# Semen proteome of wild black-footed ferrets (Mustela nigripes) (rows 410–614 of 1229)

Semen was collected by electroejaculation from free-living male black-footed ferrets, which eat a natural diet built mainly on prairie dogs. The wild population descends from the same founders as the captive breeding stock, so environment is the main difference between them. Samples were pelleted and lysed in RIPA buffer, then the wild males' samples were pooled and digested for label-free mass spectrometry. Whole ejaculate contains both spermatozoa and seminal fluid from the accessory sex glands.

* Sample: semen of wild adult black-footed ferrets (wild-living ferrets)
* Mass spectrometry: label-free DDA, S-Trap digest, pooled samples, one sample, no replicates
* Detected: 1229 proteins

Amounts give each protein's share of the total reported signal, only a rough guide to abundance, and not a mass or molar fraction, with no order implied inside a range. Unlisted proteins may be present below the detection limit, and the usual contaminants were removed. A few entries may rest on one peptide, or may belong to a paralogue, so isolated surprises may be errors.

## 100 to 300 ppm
{"id": "XP_004737915.1", "protein_name": "casein kinase I isoform X2"}
{"id": "XP_004737951.1", "protein_name": "NADH dehydrogenase [ubiquinone] iron-sulfur protein 4, mitochondrial"}
{"id": "XP_004738541.1", "protein_name": "actin-related protein 2/3 complex subunit 4"}
{"id": "XP_004738678.1", "protein_name": "complex I assembly factor ACAD9, mitochondrial"}
{"id": "XP_004738690.1", "protein_name": "dnaJ homolog subfamily B member 8"}
{"id": "XP_004739051.1", "protein_name": "retinol dehydrogenase 11 isoform X1"}
{"id": "XP_004739087.1", "protein_name": "synaptojanin-2-binding protein"}
{"id": "XP_004739465.2", "protein_name": "uridine phosphorylase 1 isoform X1"}
{"id": "XP_004740454.1", "protein_name": "fatty-acid amide hydrolase 1"}
{"id": "XP_004740462.1", "protein_name": "cytochrome b-c1 complex subunit 6, mitochondrial isoform X1"}
{"id": "XP_004740782.2", "protein_name": "NADH dehydrogenase [ubiquinone] iron-sulfur protein 5"}
{"id": "XP_004740868.1", "protein_name": "proteasome subunit beta type-2"}
{"id": "XP_004741340.1", "protein_name": "dolichyl-diphosphooligosaccharide--protein glycosyltransferase 48 kDa subunit"}
{"id": "XP_004741418.1", "protein_name": "protein-arginine deiminase type-1 isoform X2"}
{"id": "XP_004741576.1", "protein_name": "6-phosphogluconate dehydrogenase, decarboxylating"}
{"id": "XP_004741643.2", "protein_name": "aflatoxin B1 aldehyde reductase member 2 isoform X1"}
{"id": "XP_004741666.1", "protein_name": "probable inactive serine protease 58 isoform X1"}
{"id": "XP_004741933.1", "protein_name": "NADH dehydrogenase [ubiquinone] 1 alpha subcomplex subunit 5"}
{"id": "XP_004742112.1", "protein_name": "malate dehydrogenase, cytoplasmic"}
{"id": "XP_004742113.1", "protein_name": "UTP--glucose-1-phosphate uridylyltransferase isoform X1"}
{"id": "XP_004742438.1", "protein_name": "testis-expressed sequence 37 protein"}
{"id": "XP_004742741.1", "protein_name": "AFG3-like protein 2 isoform X1"}
{"id": "XP_004743317.1", "protein_name": "dynein axonemal light chain 4"}
{"id": "XP_004744260.1", "protein_name": "liver carboxylesterase 1"}
{"id": "XP_004744333.1", "protein_name": "cilia- and flagella-associated protein 20 isoform X1"}
{"id": "XP_004744946.1", "protein_name": "polycystic kidney disease 2-like 2 protein isoform X1"}
{"id": "XP_004745005.1", "protein_name": "GTP-binding protein SAR1b"}
{"id": "XP_004745360.1", "protein_name": "D-beta-hydroxybutyrate dehydrogenase, mitochondrial isoform X1"}
{"id": "XP_004745705.1", "protein_name": "cytosolic non-specific dipeptidase isoform X1"}
{"id": "XP_004745940.1", "protein_name": "apolipoprotein B-100"}
{"id": "XP_004746422.1", "protein_name": "elafin"}
{"id": "XP_004746430.1", "protein_name": "mitochondrial import receptor subunit TOM34"}
{"id": "XP_004746688.2", "protein_name": "SUN domain-containing protein 5 isoform X1"}
{"id": "XP_004747034.1", "protein_name": "protein PROCA1 isoform X1"}
{"id": "XP_004747485.1", "protein_name": "dynein axonemal intermediate chain 1 isoform X3"}
{"id": "XP_004747837.1", "protein_name": "thioredoxin"}
{"id": "XP_004747874.1", "protein_name": "hydroxysteroid dehydrogenase-like protein 2"}
{"id": "XP_004748273.1", "protein_name": "NADH dehydrogenase [ubiquinone] 1 beta subcomplex subunit 7"}
{"id": "XP_004748447.1", "protein_name": "transmembrane protein 205 isoform X2"}
{"id": "XP_004748578.1", "protein_name": "NADH dehydrogenase [ubiquinone] 1 alpha subcomplex subunit 12"}
{"id": "XP_004748854.1", "protein_name": "dynein axonemal heavy chain 17 isoform X4"}
{"id": "XP_004750062.1", "protein_name": "hypoxia up-regulated protein 1 isoform X1"}
{"id": "XP_004750153.2", "protein_name": "heat shock cognate 71 kDa protein"}
{"id": "XP_004750184.1", "protein_name": "von Willebrand factor A domain-containing protein 5A isoform X1"}
{"id": "XP_004750569.2", "protein_name": "dnaJ homolog subfamily A member 3, mitochondrial isoform X1"}
{"id": "XP_004751131.1", "protein_name": "thrombospondin-1"}
{"id": "XP_004751914.2", "protein_name": "uncharacterized protein C10orf82 homolog"}
{"id": "XP_004752083.1", "protein_name": "proteasome subunit alpha type-1"}
{"id": "XP_004752125.1", "protein_name": "nucleobindin-2 isoform X1"}
{"id": "XP_004752460.1", "protein_name": "GLIPR1-like protein 2"}
{"id": "XP_004753297.1", "protein_name": "coiled-coil domain-containing protein 63"}
{"id": "XP_004753346.1", "protein_name": "putative phospholipase B-like 2"}
{"id": "XP_004753716.1", "protein_name": "LYR motif-containing protein 4 isoform X2"}
{"id": "XP_004754140.1", "protein_name": "cystatin-F"}
{"id": "XP_004756031.1", "protein_name": "pyruvate dehydrogenase protein X component, mitochondrial isoform X1"}
{"id": "XP_004756245.1", "protein_name": "polymeric immunoglobulin receptor"}
{"id": "XP_004756414.1", "protein_name": "plasma membrane calcium-transporting ATPase 4 isoform X1"}
{"id": "XP_004756590.1", "protein_name": "actin-related protein T3"}
{"id": "XP_004756985.1", "protein_name": "coiled-coil domain-containing protein 183"}
{"id": "XP_004757121.1", "protein_name": "cilia- and flagella-associated protein 77"}
{"id": "XP_004757322.2", "protein_name": "protein Niban 2"}
{"id": "XP_004757659.1", "protein_name": "sperm-associated antigen 6 isoform X1"}
{"id": "XP_004757903.1", "protein_name": "fibrous sheath-interacting protein 2 isoform X2"}
{"id": "XP_004757963.1", "protein_name": "ATP-dependent 6-phosphofructokinase, platelet type isoform X1"}
{"id": "XP_004758059.1", "protein_name": "methylmalonic aciduria type A protein, mitochondrial isoform X1"}
{"id": "XP_004758402.1", "protein_name": "pyruvate kinase PKM isoform X1"}
{"id": "XP_004758426.1", "protein_name": "neuroplastin isoform X1"}
{"id": "XP_004758431.1", "protein_name": "TBC1 domain family member 21"}
{"id": "XP_004758637.1", "protein_name": "ras-related protein Rab-2B"}
{"id": "XP_004759362.1", "protein_name": "40S ribosomal protein SA"}
{"id": "XP_004759606.1", "protein_name": "NADH dehydrogenase [ubiquinone] iron-sulfur protein 8, mitochondrial isoform X1"}
{"id": "XP_004759815.1", "protein_name": "acyl-CoA-binding protein"}
{"id": "XP_004759957.1", "protein_name": "protein FAM209A"}
{"id": "XP_004760227.1", "protein_name": "cilia- and flagella-associated protein 52 isoform X1"}
{"id": "XP_004760332.1", "protein_name": "eukaryotic initiation factor 4A-I"}
{"id": "XP_004760362.2", "protein_name": "uncharacterized protein SPEM3"}
{"id": "XP_004760493.1", "protein_name": "mitochondrial 2-oxoglutarate/malate carrier protein isoform X2"}
{"id": "XP_004760559.1", "protein_name": "tektin-1"}
{"id": "XP_004760715.2", "protein_name": "glutathione peroxidase 1"}
{"id": "XP_004760908.3", "protein_name": "NADH dehydrogenase [ubiquinone] 1 alpha subcomplex subunit 13"}
{"id": "XP_004761644.3", "protein_name": "2-acylglycerol O-acyltransferase 3"}
{"id": "XP_004761929.1", "protein_name": "calpain-2 catalytic subunit"}
{"id": "XP_004761988.1", "protein_name": "peroxiredoxin-6"}
{"id": "XP_004762279.1", "protein_name": "radial spoke head 1 homolog isoform X2"}
{"id": "XP_004763446.1", "protein_name": "3-hydroxyisobutyryl-CoA hydrolase, mitochondrial isoform X1"}
{"id": "XP_004763519.1", "protein_name": "NADH dehydrogenase [ubiquinone] 1 subunit C2"}
{"id": "XP_004763611.1", "protein_name": "transmembrane protein 135 isoform X1"}
{"id": "XP_004764762.2", "protein_name": "puromycin-sensitive aminopeptidase isoform X2"}
{"id": "XP_004764837.1", "protein_name": "phosphoethanolamine/phosphocholine phosphatase isoform X1"}
{"id": "XP_004765259.1", "protein_name": "xaa-Pro dipeptidase"}
{"id": "XP_004765355.2", "protein_name": "mannose-binding protein C"}
{"id": "XP_004765410.1", "protein_name": "NADH dehydrogenase [ubiquinone] 1 beta subcomplex subunit 6"}
{"id": "XP_004765952.1", "protein_name": "protein disulfide-isomerase A4"}
{"id": "XP_004766298.1", "protein_name": "starch-binding domain-containing protein 1"}
{"id": "XP_004766567.2", "protein_name": "iron-sulfur cluster co-chaperone protein HscB isoform X1"}
{"id": "XP_004766690.1", "protein_name": "lysophospholipid acyltransferase 5"}
{"id": "XP_004767082.1", "protein_name": "long-chain specific acyl-CoA dehydrogenase, mitochondrial isoform X1"}
{"id": "XP_004767201.1", "protein_name": "SIGLEC family-like protein 1"}
{"id": "XP_004767234.1", "protein_name": "kallikrein-1"}
{"id": "XP_004768082.1", "protein_name": "40S ribosomal protein S3"}
{"id": "XP_004768133.1", "protein_name": "dnaJ homolog subfamily B member 13 isoform X1"}
{"id": "XP_004768233.1", "protein_name": "GPI-linked NAD(P)(+)--arginine ADP-ribosyltransferase 1"}
{"id": "XP_004768686.1", "protein_name": "Parkinson disease protein 7"}
{"id": "XP_004769099.1", "protein_name": "long-chain-fatty-acid--CoA ligase 4 isoform X1"}
{"id": "XP_004769210.1", "protein_name": "pyruvate dehydrogenase kinase, isozyme 3"}
{"id": "XP_004769259.1", "protein_name": "retinal dehydrogenase 1"}
{"id": "XP_004769753.1", "protein_name": "proteasome subunit alpha type-5"}
{"id": "XP_004769764.1", "protein_name": "guanine nucleotide-binding protein"}
{"id": "XP_004770211.1", "protein_name": "peroxiredoxin-5, mitochondrial"}
{"id": "XP_004770360.2", "protein_name": "elongation factor 1-gamma"}
{"id": "XP_004770367.1", "protein_name": "mammaglobin-A-like"}
{"id": "XP_004771095.1", "protein_name": "disintegrin and metalloproteinase domain-containing protein 30"}
{"id": "XP_004771223.2", "protein_name": "EF-hand calcium-binding domain-containing protein 6 isoform X2"}
{"id": "XP_004771250.1", "protein_name": "NADH-cytochrome b5 reductase 3 isoform X2"}
{"id": "XP_004771435.1", "protein_name": "uncharacterized protein C19orf71 homolog isoform X3"}
{"id": "XP_004771474.1", "protein_name": "elongation factor 2"}
{"id": "XP_004771540.1", "protein_name": "perilipin-3 isoform X1"}
{"id": "XP_004771613.1", "protein_name": "NADH dehydrogenase [ubiquinone] 1 alpha subcomplex subunit 11"}
{"id": "XP_004771619.2", "protein_name": "long-chain-fatty-acid--CoA ligase ACSBG2 isoform X1"}
{"id": "XP_004771949.1", "protein_name": "cysteine-rich secretory protein 1"}
{"id": "XP_004772264.1", "protein_name": "grpE protein homolog 1, mitochondrial isoform X1"}
{"id": "XP_004772781.1", "protein_name": "outer dynein arm-docking complex subunit 4 isoform X2"}
{"id": "XP_004772793.1", "protein_name": "junction plakoglobin"}
{"id": "XP_004772973.1", "protein_name": "isocitrate dehydrogenase"}
{"id": "XP_004773396.1", "protein_name": "proteasome subunit alpha type-6 isoform X1"}
{"id": "XP_004773419.1", "protein_name": "actin-related protein 3"}
{"id": "XP_004773664.2", "protein_name": "NADP-dependent malic enzyme"}
{"id": "XP_004773962.2", "protein_name": "major vault protein"}
{"id": "XP_004773998.1", "protein_name": "fructose-bisphosphate aldolase A isoform X2"}
{"id": "XP_004774750.1", "protein_name": "keratin, type II cytoskeletal 7"}
{"id": "XP_004776072.1", "protein_name": "dihydroxyacetone phosphate acyltransferase isoform X1"}
{"id": "XP_004776244.1", "protein_name": "F-box only protein 50"}
{"id": "XP_004776495.1", "protein_name": "lanosterol 14-alpha demethylase"}
{"id": "XP_004777240.1", "protein_name": "acyl-CoA wax alcohol acyltransferase 2"}
{"id": "XP_004777957.1", "protein_name": "xanthine dehydrogenase/oxidase isoform X2"}
{"id": "XP_004778110.1", "protein_name": "receptor expression-enhancing protein 6 isoform X1"}
{"id": "XP_004778377.1", "protein_name": "peptidyl-prolyl cis-trans isomerase FKBP4"}
{"id": "XP_004778406.2", "protein_name": "acyl carrier protein, mitochondrial"}
{"id": "XP_004780155.1", "protein_name": "IQ domain-containing protein F1"}
{"id": "XP_004780440.1", "protein_name": "protein S100-A16"}
{"id": "XP_004780838.1", "protein_name": "transmembrane protein 210"}
{"id": "XP_004781035.1", "protein_name": "casein kinase II subunit beta isoform X1"}
{"id": "XP_004781436.1", "protein_name": "protein FAM166C"}
{"id": "XP_004781758.1", "protein_name": "proteasome subunit alpha type-4"}
{"id": "XP_004782033.1", "protein_name": "disintegrin and metalloproteinase domain-containing protein 29-like"}
{"id": "XP_004828379.2", "protein_name": "axonemal dynein light intermediate polypeptide 1"}
{"id": "XP_012902761.2", "protein_name": "insulin-like growth factor-binding protein 7"}
{"id": "XP_012902828.1", "protein_name": "gelsolin isoform X3"}
{"id": "XP_012906173.2", "protein_name": "disintegrin and metalloproteinase domain-containing protein 29-like"}
{"id": "XP_012906586.1", "protein_name": "retroviral-like aspartic protease 1"}
{"id": "XP_012911351.1", "protein_name": "isocitrate dehydrogenase"}
{"id": "XP_012915451.1", "protein_name": "thioredoxin domain-containing protein 3 isoform X1"}
{"id": "XP_012916505.1", "protein_name": "glypican-2 isoform X1"}
{"id": "XP_012919684.1", "protein_name": "glutamine synthetase isoform X2"}
{"id": "XP_044918855.1", "protein_name": "alpha-aminoadipic semialdehyde synthase, mitochondrial isoform X1"}
{"id": "XP_044920490.1", "protein_name": "phosphate carrier protein, mitochondrial-like"}
{"id": "XP_044921821.1", "protein_name": "glutathione S-transferase P"}
{"id": "XP_044922839.1", "protein_name": "protein mab-21-like 4 isoform X1"}
{"id": "XP_044922887.1", "protein_name": "transaldolase isoform X1"}
{"id": "XP_044922973.1", "protein_name": "desmoplakin isoform X1"}
{"id": "XP_044922991.1", "protein_name": "inorganic pyrophosphatase 2, mitochondrial isoform X1"}
{"id": "XP_044923223.1", "protein_name": "UPF0235 protein C15orf40 homolog isoform X2"}
{"id": "XP_044923720.1", "protein_name": "actin, alpha cardiac muscle 1"}
{"id": "XP_044924896.1", "protein_name": "anthrax toxin receptor-like"}
{"id": "XP_044925288.1", "protein_name": "peroxisomal multifunctional enzyme type 2"}
{"id": "XP_044925662.1", "protein_name": "galectin-3"}
{"id": "XP_044926390.1", "protein_name": "proteasome subunit alpha type-7"}
{"id": "XP_044927079.1", "protein_name": "dynein axonemal heavy chain 8"}
{"id": "XP_044928226.1", "protein_name": "heat shock protein 75 kDa, mitochondrial"}
{"id": "XP_044928420.1", "protein_name": "elongation factor Tu, mitochondrial"}
{"id": "XP_044929992.1", "protein_name": "lymphocyte antigen 6E isoform X2"}
{"id": "XP_044930004.1", "protein_name": "plectin isoform X1"}
{"id": "XP_044930345.1", "protein_name": "cytochrome c oxidase subunit 7C, mitochondrial"}
{"id": "XP_044930356.1", "protein_name": "ATP synthase subunit ATP5MJ, mitochondrial"}
{"id": "XP_044931193.1", "protein_name": "28S ribosomal protein S36, mitochondrial"}
{"id": "XP_044931612.1", "protein_name": "enoyl-CoA hydratase, mitochondrial"}
{"id": "XP_044934141.1", "protein_name": "prostate stem cell antigen isoform X1"}
{"id": "XP_044934969.1", "protein_name": "bolA-like protein 3 isoform X1"}
{"id": "XP_044935215.1", "protein_name": "ATP synthase membrane subunit K, mitochondrial"}
{"id": "XP_044935992.1", "protein_name": "mitochondrial pyruvate carrier 1"}
{"id": "XP_044936750.1", "protein_name": "spermatogenesis-associated protein 32 isoform X2"}
{"id": "XP_044937122.1", "protein_name": "4-trimethylaminobutyraldehyde dehydrogenase"}
{"id": "XP_044938186.1", "protein_name": "histone H1.3"}
{"id": "XP_044939862.1", "protein_name": "myosin-9"}
{"id": "XP_044939921.1", "protein_name": "postacrosomal sheath WW domain-binding protein"}
{"id": "XP_044940117.1", "protein_name": "dolichyl-diphosphooligosaccharide--protein glycosyltransferase subunit 2 isoform X1"}
{"id": "XP_044940299.1", "protein_name": "glutamine amidotransferase-like class 1 domain-containing protein 3A, mitochondrial"}
{"id": "XP_044940368.1", "protein_name": "collagen alpha-1(III) chain-like"}
{"id": "XP_044940706.1", "protein_name": "endoplasmin"}
{"id": "XP_044940815.1", "protein_name": "protein disulfide-isomerase A6"}
{"id": "XP_044940950.1", "protein_name": "glycerol kinase"}
{"id": "XP_044941053.1", "protein_name": "acyl-coenzyme A thioesterase 13"}
{"id": "XP_044941158.1", "protein_name": "cytochrome b5 isoform X1"}
{"id": "XP_044941622.1", "protein_name": "mitochondrial dicarboxylate carrier isoform X1"}
{"id": "XP_044941762.1", "protein_name": "synaptogyrin-2 isoform X1"}
{"id": "XP_044941892.1", "protein_name": "electron transfer flavoprotein-ubiquinone oxidoreductase, mitochondrial"}
{"id": "XP_044942500.1", "protein_name": "NADH dehydrogenase [ubiquinone] iron-sulfur protein 2, mitochondrial"}
{"id": "XP_044943045.1", "protein_name": "alpha-aminoadipic semialdehyde dehydrogenase"}
{"id": "XP_044943339.1", "protein_name": "casein kinase I isoform X1"}
{"id": "XP_044943342.1", "protein_name": "outer dynein arm-docking complex subunit 2 isoform X1"}
{"id": "XP_044943695.1", "protein_name": "receptor expression-enhancing protein 6 isoform X2"}
{"id": "XP_044945132.1", "protein_name": "NADH dehydrogenase [ubiquinone] iron-sulfur protein 6, mitochondrial"}
{"id": "XP_044945151.1", "protein_name": "ferritin heavy chain-like"}
{"id": "XP_044945414.1", "protein_name": "EF-hand domain-containing family member C2 isoform X3"}
{"id": "YP_007625254.1", "protein_name": "ATP synthase F0 subunit 8 (mitochondrion)"}